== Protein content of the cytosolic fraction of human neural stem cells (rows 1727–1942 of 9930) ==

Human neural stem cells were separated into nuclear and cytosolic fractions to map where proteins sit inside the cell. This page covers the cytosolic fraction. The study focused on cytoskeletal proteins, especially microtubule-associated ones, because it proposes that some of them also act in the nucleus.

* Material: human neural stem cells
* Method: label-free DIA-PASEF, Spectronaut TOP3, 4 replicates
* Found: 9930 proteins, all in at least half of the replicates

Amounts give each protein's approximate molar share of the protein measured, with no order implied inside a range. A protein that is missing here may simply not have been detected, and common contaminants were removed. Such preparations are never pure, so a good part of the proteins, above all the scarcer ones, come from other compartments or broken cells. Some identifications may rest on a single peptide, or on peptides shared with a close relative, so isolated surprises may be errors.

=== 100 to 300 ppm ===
L-aminoadipate-semialdehyde dehydrogenase-phosphopantetheinyl transferase (AASDHPPT) [Q9NRN7]: known location: cytoplasm and cytosol; ATP-binding cassette sub-family D member 3 (ABCD3) [P28288]: known location: peroxisome; Tyrosine-protein kinase ABL1 (ABL1) [P00519]: known location: cytoplasm and cytoskeleton; Costars family protein ABRACL (ABRACL) [Q9P1F3]; Very long-chain specific acyl-CoA dehydrogenase, mitochondrial (ACADVL) [P49748]: known location: mitochondrion; Adipose-secreted signaling protein (ADISSP) [Q9GZN8]: known location: secreted; Mitochondrial inner membrane m-AAA protease component AFG3L2 (AFG3L2) [Q9Y4W6]: known location: mitochondrion; 1-acyl-sn-glycerol-3-phosphate acyltransferase delta (AGPAT4) [Q9NRZ5]: known location: endoplasmic reticulum; Adenylate kinase isoenzyme 1 (AK1) [P00568]: known location: cytoplasm; Delta-1-pyrroline-5-carboxylate dehydrogenase, mitochondrial (ALDH4A1) [P30038]: known location: mitochondrion; Ankyrin repeat and KH domain-containing protein 1 (ANKHD1) [Q8IWZ3]: known location: cytoplasm; Annexin A7 (ANXA7) [P20073]; AP-3 complex subunit mu-1 (AP3M1) [Q9Y2T2]: known location: Golgi and cytoplasmic vesicle membrane; AP-3 complex subunit sigma-1 (AP3S1) [Q92572]: known location: Golgi and cytoplasmic vesicle membrane; Rho GTPase-activating protein 35 (ARHGAP35) [Q9NRY4]: known location: cytoplasm and cytoskeleton; Rho guanine nucleotide exchange factor 7 (ARHGEF7) [Q14155]: known location: cell junction and focal adhesion; ADP-ribosylation factor-like protein 2 (ARL2) [P36404]: known location: mitochondrion and cytoplasm; Actin-related protein 2/3 complex subunit 1B (ARPC1B) [O15143]: known location: cytoplasm and cytoskeleton; Arylsulfatase B (ARSB) [P15848]: known location: lysosome and cell surface; Set1/Ash2 histone methyltransferase complex subunit ASH2 (ASH2L) [Q9UBL3]: known location: nucleus.
Abnormal spindle-like microcephaly-associated protein (ASPM) [Q8IZT6]: known location: cytoplasm and cytoskeleton; Ubiquitin-like-conjugating enzyme ATG3 (ATG3) [Q9NT62]: known location: cytoplasm; ATP synthase F(0) complex subunit k, mitochondrial (ATP5MK) [Q96IX5]: known location: mitochondrion; V-type proton ATPase subunit G 1 (ATP6V1G1) [O75348]: known location: apical cell membrane; Methylglutaconyl-CoA hydratase, mitochondrial (AUH) [Q13825]: known location: mitochondrion; Large proline-rich protein BAG6 (BAG6) [P46379]: known location: cytoplasm and cytosol; BAR/IMD domain-containing adapter protein 2 (BAIAP2) [Q9UQB8]: known location: cytoplasm and membrane; Filensin (BFSP1) [Q12934]: known location: cell membrane and cytoplasm; Bridge-like lipid transfer protein family member 3A (BLTP3A) [Q6BDS2]: known location: late endosome; Ribosome biogenesis protein BRX1 homolog (BRIX1) [Q8TDN6]: known location: nucleus and nucleolus; Bystin (BYSL) [Q13895]: known location: cytoplasm and nucleus; Calpastatin (CAST) [P20810]; PAT complex subunit CCDC47 (CCDC47) [Q96A33]: known location: endoplasmic reticulum and rough endoplasmic reticulum membrane; CDK5 regulatory subunit-associated protein 3 (CDK5RAP3) [Q96JB5]: known location: endoplasmic reticulum and cytoplasm; Threonylcarbamoyladenosine tRNA methylthiotransferase (CDKAL1) [Q5VV42]: known location: endoplasmic reticulum; CCAAT/enhancer-binding protein zeta (CEBPZ) [Q03701]: known location: nucleus; Craniofacial development protein 1 (CFDP1) [Q9UEE9]: known location: chromosome and centromere; Chromodomain-helicase-DNA-binding protein 1 (CHD1) [O14646]: known location: nucleus and cytoplasm; Probable cytosolic iron-sulfur protein assembly protein CIAO1 (CIAO1) [O76071]: known location: cytoplasm; Calmegin (CLGN) [O14967]: known location: endoplasmic reticulum.
Clustered mitochondria protein homolog (CLUH) [O75153]: known location: cytoplasm and cytoplasmic granule; Coronin-1A (CORO1A) [P31146]: known location: cytoplasm and cytoskeleton; Coronin-1B (CORO1B) [Q9BR76]: known location: cytoplasm and cytoskeleton; Cytochrome c oxidase subunit 5A, mitochondrial (COX5A) [P20674]: known location: mitochondrion; Protein cereblon (CRBN) [Q96SW2]: known location: cytoplasm and nucleus; Cartilage-associated protein (CRTAP) [O75718]: known location: secreted and extracellular space; Cathepsin B (CTSB) [P07858]: known location: lysosome and melanosome; Cullin-1 (CUL1) [Q13616]; Cullin-2 (CUL2) [Q13617]: known location: nucleus; Cullin-5 (CUL5) [Q93034]: known location: nucleus; CXXC-type zinc finger protein 1 (CXXC1) [Q9P0U4]: known location: nucleus; Cytoplasmic FMR1-interacting protein 1 (CYFIP1) [Q7L576]: known location: cytoplasm and perinuclear region; Cytoplasmic FMR1-interacting protein 2 (CYFIP2) [Q96F07]: known location: cytoplasm and nucleus; CXXC motif containing zinc binding protein (CZIB) [Q9NWV4]; m7GpppX diphosphatase (DCPS) [Q96C86]: known location: cytoplasm and nucleus; Dynactin subunit 4 (DCTN4) [Q9UJW0]: known location: cytoplasm and cytoskeleton; Dynactin subunit 5 (DCTN5) [Q9BTE1]: known location: cytoplasm and cytoskeleton; ATP-dependent RNA helicase DDX54 (DDX54) [Q8TDD1]: known location: nucleus and nucleolus; Probable ATP-dependent RNA helicase DDX56 (DDX56) [Q9NY93]: known location: nucleus and nucleolus; DENN domain-containing protein 5A (DENND5A) [Q6IQ26]: known location: Golgi.
Density-regulated protein (DENR) [O43583]: known location: cytoplasm; ATP-dependent DNA/RNA helicase DHX36 (DHX36) [Q9H2U1]: known location: nucleus and cytoplasm; Disco-interacting protein 2 homolog B (DIP2B) [Q9P265]: known location: cell projection and dendrite; H/ACA ribonucleoprotein complex subunit DKC1 (DKC1) [O60832]: known location: nucleus and nucleolus; Disks large homolog 1 (DLG1) [Q12959]: known location: cell membrane and basolateral cell membrane; Dystrophin (DMD) [P11532]: known location: cell membrane and sarcolemma; DnaJ homolog subfamily C member 2 (DNAJC2) [Q99543]: known location: nucleus and cytoplasm; Deoxyuridine 5'-triphosphate nucleotidohydrolase, mitochondrial (DUT) [P33316]: known location: nucleus and mitochondrion; Proteasome adapter and scaffold protein ECM29 (ECPAS) [Q5VYK3]: known location: endoplasmic reticulum and endosome; EH domain-containing protein 1 (EHD1) [Q9H4M9]: known location: recycling endosome membrane and early endosome membrane; Eukaryotic translation initiation factor 4E type 2 (EIF4E2) [O60573]: known location: cytoplasm and p-body; Epidermal growth factor receptor substrate 15-like 1 (EPS15L1) [Q9UBC2]: known location: cell membrane and nucleus; Endoplasmic reticulum resident protein 44 (ERP44) [Q9BS26]: known location: endoplasmic reticulum; Acyl-CoA (8-3)-desaturase (FADS1) [O60427]: known location: endoplasmic reticulum and mitochondrion; Oxaloacetate tautomerase FAHD1, mitochondrial (FAHD1) [Q6P587]: known location: mitochondrion and cytoplasm; Protein FAM162A (FAM162A) [Q96A26]: known location: mitochondrion; FERM, ARHGEF and pleckstrin domain-containing protein 1 (FARP1) [Q9Y4F1]: known location: cell membrane and synapse; Fermitin family homolog 2 (FERMT2) [Q96AC1]: known location: cytoplasm and cell cortex; Mitochondrial fission 1 protein (FIS1) [Q9Y3D6]: known location: mitochondrion and peroxisome; Peptidyl-prolyl cis-trans isomerase FKBP9 (FKBP9) [O95302]: known location: endoplasmic reticulum.
Protein flightless-1 homolog (FLII) [Q13045]: known location: nucleus and cytoplasm; Protein farnesyltransferase/geranylgeranyltransferase type-1 subunit alpha (FNTA) [P49354]; Protein FRG1 (FRG1) [Q14331]: known location: nucleus and cajal body; FUN14 domain-containing protein 2 (FUNDC2) [Q9BWH2]: known location: mitochondrion and nucleus; Frizzled-7 (FZD7) [O75084]: known location: cell membrane and endosome membrane; Glucose-6-phosphatase 3 (G6PC3) [Q9BUM1]: known location: endoplasmic reticulum; Guanidinoacetate N-methyltransferase (GAMT) [Q14353]; DNA replication complex GINS protein PSF2 (GINS2) [Q9Y248]: known location: nucleus and chromosome; Mannose-1-phosphate guanylyltransferase catalytic subunit beta (GMPPB) [Q9Y5P6]: known location: cytoplasm; Guanine nucleotide-binding protein subunit alpha-13 (GNA13) [Q14344]: known location: cell membrane and melanosome; Guanine nucleotide-binding protein subunit beta-4 (GNB4) [Q9HAV0]; Guanine nucleotide-binding protein-like 1 (GNL1) [P36915]; Guanine nucleotide-binding protein-like 3 (GNL3) [Q9BVP2]: known location: nucleus and nucleolus; Glucosamine 6-phosphate N-acetyltransferase (GNPNAT1) [Q96EK6]: known location: Golgi and endosome membrane; Glypican-6 (GPC6) [Q9Y625]: known location: cell membrane and secreted; Glutathione S-transferase A4 (GSTA4) [O15217]: known location: cytoplasm; Glutathione S-transferase Mu 2 (GSTM2) [P28161]: known location: cytoplasm; 3-hydroxyisobutyryl-CoA hydrolase, mitochondrial (HIBCH) [Q6NVY1]: known location: mitochondrion; Hexokinase-2 (HK2) [P52789]: known location: mitochondrion and cytoplasm; High mobility group protein HMG-I/HMG-Y (HMGA1) [P17096]: known location: nucleus and chromosome.
Non-histone chromosomal protein HMG-17 (HMGN2) [P05204]: known location: nucleus and cytoplasm; Very-long-chain 3-oxoacyl-CoA reductase (HSD17B12) [Q53GQ0]: known location: endoplasmic reticulum; Hydroxysteroid dehydrogenase-like protein 2 (HSDL2) [Q6YN16]: known location: peroxisome and mitochondrion; Immunoglobulin superfamily member 8 (IGSF8) [Q969P0]: known location: cell membrane; Inosine-5'-monophosphate dehydrogenase 1 (IMPDH1) [P20839]: known location: cytoplasm and nucleus; Inositol polyphosphate-4-phosphatase type I A (INPP4A) [Q96PE3]: known location: early endosome membrane and recycling endosome membrane; Importin-11 (IPO11) [Q9UI26]: known location: cytoplasm and nucleus; Ras GTPase-activating-like protein IQGAP2 (IQGAP2) [Q13576]; Isochorismatase domain-containing protein 1 (ISOC1) [Q96CN7]; Integrin alpha-V (ITGAV) [P06756]: known location: cell membrane and cell junction; Kinesin light chain 2 (KLC2) [Q9H0B6]: known location: cytoplasm and cytoskeleton; Histone-lysine N-methyltransferase 2B (KMT2B) [Q9UMN6]: known location: nucleus; Kynurenine--oxoglutarate transaminase 3 (KYAT3) [Q6YP21]; Leucine--tRNA ligase, mitochondrial (LARS2) [Q15031]: known location: mitochondrion; Lipid droplet-associated hydrolase (LDAH) [Q9H6V9]: known location: lipid droplet and endoplasmic reticulum; Protein LLP homolog (LLPH) [Q9BRT6]: known location: nucleus and nucleolus; Lipopolysaccharide-responsive and beige-like anchor protein (LRBA) [P50851]: known location: cell membrane and endoplasmic reticulum; Protein LSM14 homolog B (LSM14B) [Q9BX40]: known location: cytoplasm and cytoplasmic ribonucleoprotein granule; Cell growth-regulating nucleolar protein (LYAR) [Q9NX58]: known location: nucleus and nucleolus; MAP7 domain-containing protein 1 (MAP7D1) [Q3KQU3]: known location: cytoplasm and cytoskeleton.
Malignant T-cell-amplified sequence 1 (MCTS1) [Q9ULC4]: known location: cytoplasm; Large ribosomal subunit protein bL21m (MRPL21) [Q7Z2W9]: known location: mitochondrion; Large ribosomal subunit protein uL22m (MRPL22) [Q9NWU5]: known location: mitochondrion; Large ribosomal subunit protein mL37 (MRPL37) [Q9BZE1]: known location: mitochondrion; Large ribosomal subunit protein bL9m (MRPL9) [Q9BYD2]: known location: mitochondrion; Small ribosomal subunit protein uS10m (MRPS10) [P82664]: known location: mitochondrion; Small ribosomal subunit protein uS15m (MRPS15) [P82914]: known location: mitochondrion; Small ribosomal subunit protein mS34 (MRPS34) [P82930]: known location: mitochondrion; NADH-ubiquinone oxidoreductase chain 2 (MT-ND2) [P03891]: known location: mitochondrion; Matrix-remodeling-associated protein 7 (MXRA7) [P84157]: known location: membrane; c-Myc-binding protein (MYCBP) [Q99417]: known location: cytoplasm and nucleus; Unconventional myosin-VI (MYO6) [Q9UM54]: known location: Golgi and nucleus; Unconventional myosin-IXa (MYO9A) [B2RTY4]: known location: membrane and cytoplasm; N-acylneuraminate-9-phosphatase (NANP) [Q8TBE9]; Neural cell adhesion molecule 1 (NCAM1) [P13591]: known location: cell membrane and secreted; BOS complex subunit NCLN (NCLN) [Q969V3]: known location: endoplasmic reticulum; Protein NDRG3 (NDRG3) [Q9UGV2]; NADH dehydrogenase [ubiquinone] 1 alpha subcomplex assembly factor 2 (NDUFAF2) [Q8N183]: known location: mitochondrion; NADH dehydrogenase [ubiquinone] 1 beta subcomplex subunit 3 (NDUFB3) [O43676]: known location: mitochondrion; NADH-ubiquinone oxidoreductase 75 kDa subunit, mitochondrial (NDUFS1) [P28331]: known location: mitochondrion.
Negative elongation factor E (NELFE) [P18615]: known location: nucleus and chromosome; Cytosolic purine 5'-nucleotidase (NT5C2) [P49902]: known location: cytoplasm and cytosol; N-terminal Xaa-Pro-Lys N-methyltransferase 1 (NTMT1) [Q9BV86]: known location: nucleus; Cancer-related nucleoside-triphosphatase (NTPCR) [Q9BSD7]; Cytosolic Fe-S cluster assembly factor NUBP1 (NUBP1) [P53384]: known location: cytoplasm and nucleus; Nucleoporin Nup37 (NUP37) [Q8NFH4]: known location: chromosome and centromere; 4'-phosphopantetheine phosphatase (PANK4) [Q9NVE7]: known location: cytoplasm; Alpha-parvin (PARVA) [Q9NVD7]: known location: cell junction and focal adhesion; Pyruvate carboxylase, mitochondrial (PC) [P11498]: known location: mitochondrion; Programmed cell death protein 10 (PDCD10) [Q9BUL8]: known location: cytoplasm and Golgi; Programmed cell death protein 6 (PDCD6) [O75340]: known location: endoplasmic reticulum and cytoplasmic vesicle; PDZ and LIM domain protein 7 (PDLIM7) [Q9NR12]: known location: cytoplasm and cytoskeleton; Sister chromatid cohesion protein PDS5 homolog A (PDS5A) [Q29RF7]: known location: nucleus; Phosphoglucomutase-1 (PGM1) [P36871]: known location: cytoplasm; 1-phosphatidylinositol 4,5-bisphosphate phosphodiesterase delta-1 (PLCD1) [P51178]; Plastin-3 (PLS3) [P13797]: known location: cytoplasm; Polymerase delta-interacting protein 2 (POLDIP2) [Q9Y2S7]: known location: mitochondrion and nucleus; DNA-directed RNA polymerases I, II, and III subunit RPABC3 (POLR2H) [P52434]: known location: nucleus and nucleolus; Liprin-alpha-1 (PPFIA1) [Q13136]: known location: cytoplasm and cell cortex; Serine/threonine-protein phosphatase 6 regulatory subunit 2 (PPP6R2) [O75170]: known location: cytoplasm.
Prolyl endopeptidase-like (PREPL) [Q4J6C6]: known location: cytoplasm and cytosol; cAMP-dependent protein kinase type II-alpha regulatory subunit (PRKAR2A) [P13861]: known location: cytoplasm and cell membrane; Protein PRRC1 (PRRC1) [Q96M27]: known location: Golgi and cytoplasm; Proteasome assembly chaperone 2 (PSMG2) [Q969U7]: known location: nucleus; Rab3 GTPase-activating protein non-catalytic subunit (RAB3GAP2) [Q9H2M9]: known location: cytoplasm and endoplasmic reticulum; Rap1 GTPase-GDP dissociation stimulator 1 (RAP1GDS1) [P52306]: known location: cytoplasm and cytosol; RNA-binding protein 25 (RBM25) [P49756]: known location: nucleus and cytoplasm; Mitochondrial Rho GTPase 1 (RHOT1) [Q8IXI2]: known location: mitochondrion; 2-iminobutanoate/2-iminopropanoate deaminase (RIDA) [P52758]: known location: cytoplasm and nucleus; RAB7A-interacting MON1-CCZ1 complex subunit 1 (RIMOC1) [A6NDU8]: known location: cytoplasm and cytosol; Regulator of microtubule dynamics protein 1 (RMDN1) [Q96DB5]: known location: cytoplasm and cytoskeleton; RING finger protein 214 (RNF214) [Q8ND24]; Ribosomal protein uL24-like (RPL26L1) [Q9UNX3]; Ribosomal protein eS27-like (RPS27L) [Q71UM5]; RUN and FYVE domain-containing protein 1 (RUFY1) [Q96T51]: known location: early endosome membrane; Syndecan-1 (SDC1) [P18827]: known location: membrane and secreted; Syndecan-2 (SDC2) [P34741]: known location: membrane; Succinate dehydrogenase [ubiquinone] iron-sulfur subunit, mitochondrial (SDHB) [P21912]: known location: mitochondrion; Protein transport protein Sec24B (SEC24B) [O95487]: known location: cytoplasmic vesicle and copii-coated vesicle membrane; Shootin-1 (SHTN1) [A0MZ66]: known location: perikaryon and cell projection.
Superkiller complex protein 8 (SKIC8) [Q9GZS3]: known location: nucleus and cytoplasm; STE20-like serine/threonine-protein kinase (SLK) [Q9H2G2]: known location: cytoplasm; Serine/threonine-protein kinase SMG1 (SMG1) [Q96Q15]: known location: nucleus and cytoplasm; U2 small nuclear ribonucleoprotein B'' (SNRPB2) [P08579]: known location: nucleus; Superoxide dismutase [Cu-Zn] (SOD1) [P00441]: known location: cytoplasm and nucleus; Superoxide dismutase [Mn], mitochondrial (SOD2) [P04179]: known location: mitochondrion; Sperm-associated antigen 7 (SPAG7) [O75391]: known location: nucleus; Proto-oncogene tyrosine-protein kinase Src (SRC) [P12931]: known location: cell membrane and mitochondrion; SRSF protein kinase 1 (SRPK1) [Q96SB4]: known location: cytoplasm and nucleus; SRSF protein kinase 2 (SRPK2) [P78362]: known location: cytoplasm and nucleus; Cohesin subunit SA-1 (STAG1) [Q8WVM7]: known location: nucleus and chromosome; Double-stranded RNA-binding protein Staufen homolog 2 (STAU2) [Q9NUL3]: known location: cytoplasm and nucleus; Spermatid perinuclear RNA-binding protein (STRBP) [Q96SI9]: known location: cytoplasm; Symplekin (SYMPK) [Q92797]: known location: cytoplasm and cytoskeleton; Transforming acidic coiled-coil-containing protein 3 (TACC3) [Q9Y6A5]: known location: cytoplasm and cytoskeleton; Tubulin-specific chaperone C (TBCC) [Q15814]: known location: cytoplasm; Tyrosyl-DNA phosphodiesterase 2 (TDP2) [O95551]: known location: nucleus and pml body; THO complex subunit 6 (THOC6) [Q86W42]: known location: nucleus; Thyroid hormone receptor-associated protein 3 (THRAP3) [Q9Y2W1]: known location: nucleus and nucleoplasm; Transmembrane emp24 domain-containing protein 4 (TMED4) [Q7Z7H5]: known location: endoplasmic reticulum.
Tumor susceptibility gene 101 protein (TSG101) [Q99816]: known location: cytoplasm and early endosome membrane; Thioredoxin reductase 3 (TXNRD3) [Q86VQ6]: known location: cytoplasm and nucleus; Ubiquitin-conjugating enzyme E2 D2 (UBE2D2) [P62837]; Ubiquitin-like domain-containing CTD phosphatase 1 (UBLCP1) [Q8WVY7]: known location: nucleus; Ubiquilin-4 (UBQLN4) [Q9NRR5]: known location: nucleus and cytoplasm; Ubiquitin carboxyl-terminal hydrolase isozyme L5 (UCHL5) [Q9Y5K5]: known location: cytoplasm and nucleus; Cytochrome b-c1 complex subunit 7 (UQCRB) [P14927]: known location: mitochondrion; Ubiquitin carboxyl-terminal hydrolase 39 (USP39) [Q53GS9]: known location: nucleus; Ubiquitin carboxyl-terminal hydrolase 47 (USP47) [Q96K76]: known location: cytoplasm; Vacuolar protein sorting-associated protein 26B (VPS26B) [Q4G0F5]: known location: cytoplasm and membrane; Vacuolar protein-sorting-associated protein 36 (VPS36) [Q86VN1]: known location: cytoplasm and endosome; WD repeat-containing protein 48 (WDR48) [Q8TAF3]: known location: nucleus and cytoplasm; Exportin-T (XPOT) [O43592]: known location: nucleus and cytoplasm; Zinc finger CCHC domain-containing protein 3 (ZCCHC3) [Q9NUD5]: known location: cytoplasm; Zinc finger MYM-type protein 2 (ZMYM2) [Q9UBW7]: known location: nucleus; Zinc finger protein ZPR1 (ZPR1) [O75312]: known location: nucleus and nucleolus.